## gcv3 Putative glycine cleavage system H protein, mitochondrial, Schizosaccharomyces pombe [Q9HDV9]

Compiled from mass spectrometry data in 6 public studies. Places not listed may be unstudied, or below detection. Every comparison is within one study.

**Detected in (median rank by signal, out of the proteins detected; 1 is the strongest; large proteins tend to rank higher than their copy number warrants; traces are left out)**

  cultured cells; no. 730 of 1800 (4 studies, 240 to 1300)

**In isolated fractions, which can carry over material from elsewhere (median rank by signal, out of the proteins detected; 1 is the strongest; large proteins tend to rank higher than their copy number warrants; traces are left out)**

  cultured cells, culture medium; no. 300 of 2800 (1 study)

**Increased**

  phosphate-free medium for 4 h vs before starvation, in Schizosaccharomyces pombe whole-cell lysates: 1.4-fold
  phosphate-free medium for 8 h vs before starvation, in Schizosaccharomyces pombe whole-cell lysates: 1.8-fold
  phosphate-free medium for 12 h vs before starvation, in Schizosaccharomyces pombe whole-cell lysates: 2.2-fold
  phosphate-free medium for 24 h vs before starvation, in Schizosaccharomyces pombe whole-cell lysates: 2.7-fold

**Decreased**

  thiamine (4 h, slp1 repression) vs 0 h, in fission yeast p41-nmt1:slp1 cells grown in EMM: 2.2-fold (n=4)
  thiamine (5 h, slp1 repression) vs 0 h, in fission yeast p41-nmt1:slp1 cells grown in EMM: 1.7-fold (n=4)
  thiamine (6 h, slp1 repression) vs 0 h, in fission yeast p41-nmt1:slp1 cells grown in EMM: 2.8-fold (n=4)
  phosphate starvation for 12 h vs phosphate-replete medium, in culture medium of Schizosaccharomyces pombe cells grown in defined synthetic medium for 12 h: 2.3-fold (n=3)